**5alpha-Pregnane-3,20beta-diol disulfate**

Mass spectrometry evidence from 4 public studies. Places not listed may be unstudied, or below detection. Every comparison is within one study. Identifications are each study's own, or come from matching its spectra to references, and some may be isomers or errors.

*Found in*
blood serum (Homo sapiens): 2 studies
blood plasma (Homo sapiens): 2 studies
urine (Homo sapiens): 1 study